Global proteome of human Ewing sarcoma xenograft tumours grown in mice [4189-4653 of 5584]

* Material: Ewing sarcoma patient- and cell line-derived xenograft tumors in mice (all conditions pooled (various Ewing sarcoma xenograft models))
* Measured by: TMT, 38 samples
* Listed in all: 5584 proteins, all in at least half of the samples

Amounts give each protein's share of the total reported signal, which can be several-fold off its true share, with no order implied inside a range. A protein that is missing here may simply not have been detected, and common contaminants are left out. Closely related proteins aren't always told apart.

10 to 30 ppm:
AAK1 (AP2-associated protein kinase 1); ABCC4 (ATP-binding cassette sub-family C member 4); ABHD12 (Lysophosphatidylserine lipase ABHD12); ACOT8 (Acyl-coenzyme A thioesterase 8); ACOX3 (Peroxisomal acyl-coenzyme A oxidase 3); ACP2 (Lysosomal acid phosphatase); ACSL5 (Long-chain-fatty-acid--CoA ligase 5); ACSS3 (Acyl-CoA synthetase short-chain family member 3, mitochondrial); ACTC1 (Actin, alpha cardiac muscle 1); ADA (Adenosine deaminase); ADAM10 (Disintegrin and metalloproteinase domain-containing protein 10); ADGRL1 (Adhesion G protein-coupled receptor L1); ADGRL2 (Adhesion G protein-coupled receptor L2); AGFG1 (Arf-GAP domain and FG repeat-containing protein 1); AGPAT3 (1-acyl-sn-glycerol-3-phosphate acyltransferase gamma); AGRN (Agrin); AKAP1 (A-kinase anchor protein 1, mitochondrial).
AKT1S1 (Proline-rich AKT1 substrate 1); ALDOB (Fructose-bisphosphate aldolase B); ALKBH4 (Alpha-ketoglutarate-dependent dioxygenase alkB homolog 4); AMPD3 (AMP deaminase 3); ANK3 (Ankyrin-3); ANKHD1 (Ankyrin repeat and KH domain-containing protein 1); ANKS1A (Ankyrin repeat and SAM domain-containing protein 1A); ANKZF1 (tRNA endonuclease ANKZF1); ANO10 (Anoctamin-10); AP3S1 (AP-3 complex subunit sigma-1); APCDD1 (Protein APCDD1); APOL2 (Apolipoprotein L2); APPL2 (DCC-interacting protein 13-beta); ARAF (Serine/threonine-protein kinase A-Raf); ARID1B (AT-rich interactive domain-containing protein 1B); ARID4B (AT-rich interactive domain-containing protein 4B); ARL6IP4 (ADP-ribosylation factor-like protein 6-interacting protein 4).
ARMCX1 (Armadillo repeat-containing X-linked protein 1); ARMCX2 (Armadillo repeat-containing X-linked protein 2); ARMH3 (Armadillo-like helical domain-containing protein 3); ASAP1 (Arf-GAP with SH3 domain, ANK repeat and PH domain-containing protein 1); ASB6 (Ankyrin repeat and SOCS box protein 6); ASL (Argininosuccinate lyase); ASPN (Asporin); ATAD2B (ATPase family AAA domain-containing protein 2B); ATAT1 (Alpha-tubulin N-acetyltransferase 1); ATP6V0A2 (V-type proton ATPase 116 kDa subunit a 2); ATPAF1 (ATP synthase mitochondrial F1 complex assembly factor 1); ATXN7L3B (Ataxin-7-like protein 3B); AVEN (Cell death regulator Aven); BAIAP2 (BAR/IMD domain-containing adapter protein 2); BLOC1S2 (Biogenesis of lysosome-related organelles complex 1 subunit 2); BLOC1S3 (Biogenesis of lysosome-related organelles complex 1 subunit 3); BLOC1S6 (Biogenesis of lysosome-related organelles complex 1 subunit 6).
BRCC3 (Lys-63-specific deubiquitinase BRCC36); BRD1 (Bromodomain-containing protein 1); BTBD2 (BTB/POZ domain-containing protein 2); BUD23 (18S rRNA (guanine-N(7))-methyltransferase); C15orf40 (UPF0235 protein C15orf40); C19orf25 (UPF0449 protein C19orf25); C19orf53 (Leydig cell tumor 10 kDa protein homolog); C1orf198 (Uncharacterized protein C1orf198); C8orf33 (UPF0488 protein C8orf33); CACUL1 (CDK2-associated and cullin domain-containing protein 1); CADM1 (Cell adhesion molecule 1); CAMK1D (Calcium/calmodulin-dependent protein kinase type 1D); CAMK2D (Calcium/calmodulin-dependent protein kinase type II subunit delta); CAMLG (Guided entry of tail-anchored proteins factor CAMLG); CAMSAP1 (Calmodulin-regulated spectrin-associated protein 1); CAP2 (Adenylyl cyclase-associated protein 2); CASP2 (Caspase-2).
CCDC18 (Coiled-coil domain-containing protein 18); CCDC77 (Coiled-coil domain-containing protein 77); CCDC9 (Coiled-coil domain-containing protein 9); CCNL1 (Cyclin-L1); CCZ1B (Vacuolar fusion protein CCZ1 homolog B); CD276 (CD276 antigen); CDAN1 (Codanin-1); CDC45 (Cell division control protein 45 homolog); CDK14 (Cyclin-dependent kinase 14); CDKN2AIPNL (CDKN2AIP N-terminal-like protein); CDS2 (Phosphatidate cytidylyltransferase 2); CEBPB (CCAAT/enhancer-binding protein beta); CENPM (Centromere protein M); CENPX (Centromere protein X); CERS2 (Ceramide synthase 2); CFAP36 (Cilia- and flagella-associated protein 36); CGGBP1 (CGG triplet repeat-binding protein 1).
CHEK1 (Serine/threonine-protein kinase Chk1); CNNM3 (Metal transporter CNNM3); COL3A1 (Collagen alpha-1(III) chain); COL5A2 (Collagen alpha-2(V) chain); COMMD8 (COMM domain-containing protein 8); COX17 (Cytochrome c oxidase copper chaperone); CPNE8 (Copine-8); CRBN (Protein cereblon); CRCP (DNA-directed RNA polymerase III subunit RPC9); CREB1 (Cyclic AMP-responsive element-binding protein 1); CSNK1G3 (Casein kinase I isoform gamma-3); CXADR (Coxsackievirus and adenovirus receptor); CYP26B1 (Cytochrome P450 26B1); D2HGDH (D-2-hydroxyglutarate dehydrogenase, mitochondrial); DAD1 (Dolichyl-diphosphooligosaccharide--protein glycosyltransferase subunit DAD1); DDA1 (DET1- and DDB1-associated protein 1); DDX31 (ATP-dependent DNA helicase DDX31).
DDX3Y (ATP-dependent RNA helicase DDX3Y); DERPC (Decreased expression in renal and prostate cancer protein); DHRS7B (Dehydrogenase/reductase SDR family member 7B); DICER1 (Endoribonuclease Dicer); DLGAP5 (Disks large-associated protein 5); DNAJB12 (DnaJ homolog subfamily B member 12); DNTTIP1 (Deoxynucleotidyltransferase terminal-interacting protein 1); DOHH (Deoxyhypusine hydroxylase); DPCD (Protein DPCD); DPYSL4 (Dihydropyrimidinase-related protein 4); DTNBP1 (Dysbindin); DTX3L (E3 ubiquitin-protein ligase DTX3L); DYNLT1 (Dynein light chain Tctex-type 1); DYRK1A (Dual specificity tyrosine-phosphorylation-regulated kinase 1A); EDEM3 (ER degradation-enhancing alpha-mannosidase-like protein 3); EEF1AKMT1 (EEF1A lysine methyltransferase 1); EEF2K (Eukaryotic elongation factor 2 kinase).
EI24 (Etoposide-induced protein 2.4 homolog); EIF4ENIF1 (Eukaryotic translation initiation factor 4E transporter); ELP4 (Elongator complex protein 4); ENDOG (Endonuclease G, mitochondrial); ENG (Endoglin); EPHX2 (Bifunctional epoxide hydrolase 2); EPN2 (Epsin-2); ESS2 (Splicing factor ESS-2 homolog); EXOG (Nuclease EXOG, mitochondrial); EYA3 (Protein phosphatase EYA3); FAHD2B (Oxaloacetate tautomerase FAHD2B, mitochondrial); FAM114A1 (Protein NOXP20); FAM133B (Protein FAM133B); FAM98C (Protein FAM98C); FASTKD2 (FAST kinase domain-containing protein 2, mitochondrial); FBXW9 (F-box/WD repeat-containing protein 9); FGD1 (FYVE, RhoGEF and PH domain-containing protein 1).
FIGNL1 (Fidgetin-like protein 1); FKBP7 (Peptidyl-prolyl cis-trans isomerase FKBP7); FLI1 (Friend leukemia integration 1 transcription factor); GABARAPL2 (Gamma-aminobutyric acid receptor-associated protein-like 2); GALT (Galactose-1-phosphate uridylyltransferase); GCC1 (GRIP and coiled-coil domain-containing protein 1); GCLM (Glutamate--cysteine ligase regulatory subunit); GEMIN8 (Gem-associated protein 8); GGA3 (ADP-ribosylation factor-binding protein GGA3); GINS3 (DNA replication complex GINS protein PSF3); GLUL (Glutamine synthetase); GMEB1 (Glucocorticoid modulatory element-binding protein 1); GMNN (Geminin); GNG12 (Guanine nucleotide-binding protein G(I)/G(S)/G(O) subunit gamma-12); GON7 (EKC/KEOPS complex subunit GON7); GORAB (RAB6-interacting golgin); GOSR1 (Golgi SNAP receptor complex member 1).
GPC3 (Glypican-3); GPN3 (GPN-loop GTPase 3); GPNMB (Transmembrane glycoprotein NMB); GPS2 (G protein pathway suppressor 2); GRN (Progranulin); GTF2A1 (Transcription initiation factor IIA subunit 1); GTF2A2 (Transcription initiation factor IIA subunit 2); GTF2H1 (General transcription factor IIH subunit 1); GTF2H4 (General transcription factor IIH subunit 4); GTPBP6 (Putative GTP-binding protein 6); GTPBP8 (GTP-binding protein 8); HABP4 (Intracellular hyaluronan-binding protein 4); HAUS1 (HAUS augmin-like complex subunit 1); HAUS2 (HAUS augmin-like complex subunit 2); HAUS5 (HAUS augmin-like complex subunit 5); HAX1 (HCLS1-associated protein X-1); HDAC3 (Histone deacetylase 3).
HDAC6 (Protein deacetylase HDAC6); HDDC3 (Guanosine-3',5'-bis(diphosphate) 3'-pyrophosphohydrolase MESH1); HDHD3 (Haloacid dehalogenase-like hydrolase domain-containing protein 3); HLA-B (HLA class I histocompatibility antigen, B alpha chain); HMGXB4 (HMG domain-containing protein 4); HMOX1 (Heme oxygenase 1); HNMT (Histamine N-methyltransferase); ICAM1 (Intercellular adhesion molecule 1); IFITM3 (Interferon-induced transmembrane protein 3); IFRD2 (Interferon-related developmental regulator 2); IGFBP2 (Insulin-like growth factor-binding protein 2); ING2 (Inhibitor of growth protein 2); INPP5K (Inositol polyphosphate 5-phosphatase K); IREB2 (Iron-responsive element-binding protein 2); IRF3 (Interferon regulatory factor 3); ITGA2 (Integrin alpha-2); ITGA3 (Integrin alpha-3).
ITGA6 (Integrin alpha-6); ITGB5 (Integrin beta-5); ITPK1 (Inositol-tetrakisphosphate 1-kinase); JUND (Transcription factor JunD); KAT8 (Histone acetyltransferase KAT8); KATNA1 (Katanin p60 ATPase-containing subunit A1); KDM2A (Lysine-specific demethylase 2A); KDM3A (Lysine-specific demethylase 3A); KGD4 (Alpha-ketoglutarate dehydrogenase component 4); KIAA1671 (Uncharacterized protein KIAA1671); KIAA2013 (Uncharacterized protein KIAA2013); KIF20A (Kinesin-like protein KIF20A); KIF20B (Kinesin-like protein KIF20B); KIF22 (Kinesin-like protein KIF22); KLHDC4 (Kelch domain-containing protein 4); KLHL22 (Kelch-like protein 22); KNSTRN (Small kinetochore-associated protein).
L3HYPDH (Trans-3-hydroxy-L-proline dehydratase); LACTB (Serine beta-lactamase-like protein LACTB, mitochondrial); LAMA5 (Laminin subunit alpha-5); LAMTOR1 (Ragulator complex protein LAMTOR1); LARP1B (La-related protein 1B); LBH (Protein LBH); LDB1 (LIM domain-binding protein 1); LPCAT2 (Lysophosphatidylcholine acyltransferase 2); LTBP4 (Latent-transforming growth factor beta-binding protein 4); MAP2K7 (Dual specificity mitogen-activated protein kinase kinase 7); MAPK3 (Mitogen-activated protein kinase 3); MAU2 (MAU2 chromatid cohesion factor homolog); MAX (Protein max); MCM3AP (Germinal-center associated nuclear protein); MEAK7 (MTOR-associated protein MEAK7); MECR (Enoyl-[acyl-carrier-protein] reductase, mitochondrial); MED12 (Mediator of RNA polymerase II transcription subunit 12).
MED28 (Mediator of RNA polymerase II transcription subunit 28); METTL2B (tRNA N(3)-cytidine methyltransferase METTL2B); METTL5 (rRNA N(6)-adenosine-methyltransferase METTL5); MEX3A (RNA-binding protein MEX3A); MFF (Mitochondrial fission factor); MGA (MAX gene-associated protein); MGST1 (Microsomal glutathione S-transferase 1); MICU1 (Calcium uptake protein 1, mitochondrial); MIER1 (Mesoderm induction early response protein 1); MINPP1 (Multiple inositol polyphosphate phosphatase 1); MIOS (GATOR2 complex protein MIOS); MLLT3 (Protein AF-9); MMGT1 (ER membrane protein complex subunit 5); MPDZ (Multiple PDZ domain protein); MPHOSPH6 (M-phase phosphoprotein 6); MPHOSPH8 (M-phase phosphoprotein 8); MPV17 (Mitochondrial inner membrane protein Mpv17).
MRGBP (MRG/MORF4L-binding protein); MRPL42 (Large ribosomal subunit protein mL42); MRPS12 (Small ribosomal subunit protein uS12m); MRPS18C (Small ribosomal subunit protein bS18m); MRTFA (Myocardin-related transcription factor A); MRTFB (Myocardin-related transcription factor B); MT-CO1 (Cytochrome c oxidase subunit 1); MT-ND5 (NADH-ubiquinone oxidoreductase chain 5); MTFR1L (Mitochondrial fission regulator 1-like); MTMR9 (Myotubularin-related protein 9); MTRES1 (Mitochondrial transcription rescue factor 1); MYH13 (Myosin-13); MYH3 (Myosin-3); MYO5A (Unconventional myosin-Va); NAXD (ATP-dependent (S)-NAD(P)H-hydrate dehydratase); NECTIN2 (Nectin-2); NEDD4 (E3 ubiquitin-protein ligase NEDD4).
NF2 (Merlin); NFYA (Nuclear transcription factor Y subunit alpha); NGLY1 (Peptide-N(4)-(N-acetyl-beta-glucosaminyl)asparagine amidase); NID1 (Nidogen-1); NME3 (Nucleoside diphosphate kinase 3); NMI (N-myc-interactor); NMNAT1 (Nicotinamide/nicotinic acid mononucleotide adenylyltransferase 1); NOL7 (U3 small nucleolar RNA-associated protein NOL7); NPC1 (NPC intracellular cholesterol transporter 1); NPRL3 (GATOR1 complex protein NPRL3); NPTX2 (Neuronal pentraxin-2); NR2C2AP (Nuclear receptor 2C2-associated protein); NRDE2 (Nuclear exosome regulator NRDE2); NRF1 (Nuclear respiratory factor 1); NSMCE1 (Non-structural maintenance of chromosomes element 1 homolog); NSMCE4A (Non-structural maintenance of chromosomes element 4 homolog A); NUDT9 (ADP-ribose pyrophosphatase, mitochondrial).
NXT2 (NTF2-related export protein 2); OBI1 (ORC ubiquitin ligase 1); OBSL1 (Obscurin-like protein 1); OGFOD2 (2-oxoglutarate and iron-dependent oxygenase domain-containing protein 2); ORMDL2 (ORM1-like protein 2); OSBPL11 (Oxysterol-binding protein-related protein 11); OSCP1 (Protein OSCP1); OSGEPL1 (tRNA N6-adenosine threonylcarbamoyltransferase, mitochondrial); OXR1 (Oxidation resistance protein 1); P3H4 (Endoplasmic reticulum protein SC65); PAN2 (PAN2-PAN3 deadenylation complex catalytic subunit PAN2); PARS2 (Probable proline--tRNA ligase, mitochondrial); PAX7 (Paired box protein Pax-7); PAXIP1 (PAX-interacting protein 1); PCDHB7 (Protocadherin beta-7); PDCL (Phosducin-like protein); PGAP1 (GPI inositol-deacylase).
PHACTR4 (Phosphatase and actin regulator 4); PHF10 (PHD finger protein 10); PHKA2 (Phosphorylase b kinase regulatory subunit alpha, liver isoform); PIBF1 (Progesterone-induced-blocking factor 1); PIK3C2A (Phosphatidylinositol 4-phosphate 3-kinase C2 domain-containing subunit alpha); PIKFYVE (1-phosphatidylinositol 3-phosphate 5-kinase); PLA2G6 (85/88 kDa calcium-independent phospholipase A2); PLEKHA2 (Pleckstrin homology domain-containing family A member 2); PLEKHA5 (Pleckstrin homology domain-containing family A member 5); PLP2 (Proteolipid protein 2); PLPP6 (Polyisoprenoid diphosphate/phosphate phosphohydrolase PLPP6); POLE4 (DNA polymerase epsilon subunit 4); POLR3E (DNA-directed RNA polymerase III subunit RPC5); POMK (Protein O-mannose kinase); PPFIA3 (Liprin-alpha-3); PPHLN1 (Periphilin-1); PPP1R21 (Protein phosphatase 1 regulatory subunit 21).
PPP2CB (Serine/threonine-protein phosphatase 2A catalytic subunit beta isoform); PPP2R2D (Serine/threonine-protein phosphatase 2A 55 kDa regulatory subunit B delta isoform); PRKCA (Protein kinase C alpha type); PRKCD (Protein kinase C delta type); PSMG3 (Proteasome assembly chaperone 3); PTBP3 (Polypyrimidine tract-binding protein 3); PTPN6 (Tyrosine-protein phosphatase non-receptor type 6); PTPN9 (Tyrosine-protein phosphatase non-receptor type 9); PTRHD1 (Putative peptidyl-tRNA hydrolase PTRHD1); QRSL1 (Glutamyl-tRNA(Gln) amidotransferase subunit A, mitochondrial); RAB12 (Ras-related protein Rab-12); RAB2B (Ras-related protein Rab-2B); RABIF (Guanine nucleotide exchange factor MSS4); RABL3 (Rab-like protein 3); RAI14 (Ankycorbin); RAMAC (RNA guanine-N7 methyltransferase activating subunit); RAVER2 (Ribonucleoprotein PTB-binding 2).
RBBP9 (Serine hydrolase RBBP9); RBFOX2 (RNA binding protein fox-1 homolog 2); RBM7 (RNA-binding protein 7); RCHY1 (RING finger and CHY zinc finger domain-containing protein 1); RETREG2 (Reticulophagy regulator 2); RETSAT (All-trans-retinol 13,14-reductase); RFT1 (Man(5)GlcNAc(2)-PP-dolichol translocation protein RFT1); RHOB (Rho-related GTP-binding protein RhoB); RHOC (Rho-related GTP-binding protein RhoC); RILPL1 (RILP-like protein 1); RIOK1 (Serine/threonine-protein kinase RIO1); RMND1 (Required for meiotic nuclear division protein 1 homolog); RNF14 (E3 ubiquitin-protein ligase RNF14); RNF31 (E3 ubiquitin-protein ligase RNF31); RPS29 (Small ribosomal subunit protein uS14); RRP15 (RRP15-like protein); RSL24D1 (Probable ribosome biogenesis protein RLP24).
RUSF1 (RUS family member 1); S100B (Protein S100-B); SACS (Sacsin); SCAMP2 (Secretory carrier-associated membrane protein 2); SDF2 (Stromal cell-derived factor 2); SETD7 (Histone-lysine N-methyltransferase SETD7); SHROOM2 (Protein Shroom2); SIAE (Sialate O-acetylesterase); SIL1 (Nucleotide exchange factor SIL1); SIN3B (Paired amphipathic helix protein Sin3b); SIRT5 (NAD-dependent protein deacylase sirtuin-5, mitochondrial); SKA3 (Spindle and kinetochore-associated protein 3); SLC25A19 (Mitochondrial thiamine pyrophosphate carrier); SLC25A21 (Mitochondrial 2-oxodicarboxylate carrier); SLC25A4 (ADP/ATP translocase 1); SLC25A46 (Mitochondrial outer membrane protein SLC25A46); SLC26A2 (Sulfate transporter).
SLC27A2 (Long-chain fatty acid transport protein 2); SLC38A2 (Sodium-coupled neutral amino acid symporter 2); SLC39A10 (Zinc transporter ZIP10); SLC7A1 (High affinity cationic amino acid transporter 1); SMARCA2 (SWI/SNF-related matrix-associated actin-dependent regulator of chromatin subfamily A member 2); SMG6 (Telomerase-binding protein EST1A); SNUPN (Snurportin-1); SPARC (SPARC); SPIN1 (Spindlin-1); SPINDOC (Spindlin interactor and repressor of chromatin-binding protein); SPNS1 (Protein spinster homolog 1); SRCAP (Helicase SRCAP); SRFBP1 (Serum response factor-binding protein 1); SSR3 (Translocon-associated protein subunit gamma); STEAP2 (Metalloreductase STEAP2); STEAP3 (Metalloreductase STEAP3); STING1 (Stimulator of interferon genes protein).
STK10 (Serine/threonine-protein kinase 10); STK38 (Serine/threonine-protein kinase 38); STX10 (Syntaxin-10); SUDS3 (Sin3 histone deacetylase corepressor complex component SDS3); SYN1 (Synapsin-1); SYVN1 (E3 ubiquitin-protein ligase synoviolin); TACC1 (Transforming acidic coiled-coil-containing protein 1); TAF5 (Transcription initiation factor TFIID subunit 5); TANC2 (Protein TANC2); TANGO6 (Transport and Golgi organization protein 6 homolog); TAP1 (Antigen peptide transporter 1); TBC1D2B (TBC1 domain family member 2B); TBC1D4 (TBC1 domain family member 4); TCEAL1 (Transcription elongation factor A protein-like 1); TCEAL4 (Transcription elongation factor A protein-like 4); TCF20 (Transcription factor 20); TEFM (Transcription elongation factor, mitochondrial).
TEX264 (Testis-expressed protein 264); TFAP4 (Transcription factor AP-4); TFB1M (Dimethyladenosine transferase 1, mitochondrial); TFB2M (Dimethyladenosine transferase 2, mitochondrial); TGFB1 (Transforming growth factor beta-1 proprotein); TGFB1I1 (Transforming growth factor beta-1-induced transcript 1 protein); TGOLN2 (Trans-Golgi network integral membrane protein 2); THAP12 (52 kDa repressor of the inhibitor of the protein kinase); THG1L (Probable tRNA(His) guanylyltransferase); TIMM10 (Mitochondrial import inner membrane translocase subunit Tim10); TIMM10B (Mitochondrial import inner membrane translocase subunit Tim10 B); TIMM17B (Mitochondrial import inner membrane translocase subunit Tim17-B); TIMM29 (Mitochondrial import inner membrane translocase subunit Tim29); TIMM8A (Mitochondrial import inner membrane translocase subunit Tim8 A); TJAP1 (Tight junction-associated protein 1); TM7SF2 (Delta(14)-sterol reductase TM7SF2); TM9SF1 (Transmembrane 9 superfamily member 1).
TMEM115 (Transmembrane protein 115); TMEM120B (Transmembrane protein 120B); TMEM165 (Putative divalent cation/proton antiporter TMEM165); TMEM192 (Transmembrane protein 192); TMEM222 (Transmembrane protein 222); TMEM30A (Cell cycle control protein 50A); TMF1 (TATA element modulatory factor); TMT1B (Thiol S-methyltransferase TMT1B); TMUB1 (Transmembrane and ubiquitin-like domain-containing protein 1); TNFAIP6 (Tumor necrosis factor-inducible gene 6 protein); TNRC6B (Trinucleotide repeat-containing gene 6B protein); TP53 (Cellular tumor antigen p53); TPMT (Thiopurine S-methyltransferase); TRAPPC10 (Trafficking protein particle complex subunit 10); TRAPPC12 (Trafficking protein particle complex subunit 12); TRAPPC2L (Trafficking protein particle complex subunit 2-like protein); TRAPPC5 (Trafficking protein particle complex subunit 5).
TRAPPC9 (Trafficking protein particle complex subunit 9); TRIM26 (Tripartite motif-containing protein 26); TRIP4 (Activating signal cointegrator 1); TRUB1 (Pseudouridylate synthase TRUB1); TSR2 (Pre-rRNA-processing protein TSR2 homolog); TTC21B (Tetratricopeptide repeat protein 21B); TYW3 (tRNA wybutosine-synthesizing protein 3 homolog); UBE2A (Ubiquitin-conjugating enzyme E2 A); UBE2H (Ubiquitin-conjugating enzyme E2 H); UBE2T (Ubiquitin-conjugating enzyme E2 T); UBR2 (E3 ubiquitin-protein ligase UBR2); UCK1 (Uridine-cytidine kinase 1); UCK2 (Uridine-cytidine kinase 2); UHRF2 (E3 ubiquitin-protein ligase UHRF2); UIMC1 (BRCA1-A complex subunit RAP80); ULK3 (Serine/threonine-protein kinase ULK3); UQCC3 (Ubiquinol-cytochrome-c reductase complex assembly factor 3).
URI1 (Unconventional prefoldin RPB5 interactor 1); VAMP4 (Vesicle-associated membrane protein 4); VAMP7 (Vesicle-associated membrane protein 7); VAV2 (Guanine nucleotide exchange factor VAV2); VEZT (Vezatin); VPS37C (Vacuolar protein sorting-associated protein 37C); VTI1A (Vesicle transport through interaction with t-SNAREs homolog 1A); WAC (WW domain-containing adapter protein with coiled-coil); WDR4 (tRNA (guanine-N(7)-)-methyltransferase non-catalytic subunit WDR4); WDR89 (WD repeat-containing protein 89); XIAP (E3 ubiquitin-protein ligase XIAP); YIPF5 (Protein YIPF5); YTHDC1 (YTH domain-containing protein 1); YTHDF1 (YTH domain-containing family protein 1); ZDHHC20 (Palmitoyltransferase ZDHHC20); ZEB2 (Zinc finger E-box-binding homeobox 2); ZFPL1 (Zinc finger protein-like 1).
ZMAT2 (Zinc finger matrin-type protein 2); ZMIZ1 (Zinc finger MIZ domain-containing protein 1); ZNF24 (Zinc finger protein 24); ZNF318 (Zinc finger protein 318); ZNF532 (Zinc finger protein 532); ZNRD2 (Protein ZNRD2).